# ILF2 (Interleukin enhancer binding factor 2), Canis lupus [E2R9T6]

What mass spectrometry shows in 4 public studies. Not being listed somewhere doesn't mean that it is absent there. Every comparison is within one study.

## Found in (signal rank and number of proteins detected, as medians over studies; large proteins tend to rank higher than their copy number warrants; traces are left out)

* endothelial colony-forming cells | no. 780 of 7200 (1 study)
* mammary tumor | no. 1000 of 2000 (1 study)

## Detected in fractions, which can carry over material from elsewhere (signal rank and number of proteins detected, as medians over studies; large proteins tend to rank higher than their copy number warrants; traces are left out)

* dog uterine stromal cells, extracellular vesicles | no. 570 of 2200 (1 study)
* cecum, mucus | no. 720 of 2700 (1 study)
* duodenum, mucus | no. 880 of 3300 (1 study)
* distal colon, mucus | no. 1000 of 3600 (1 study)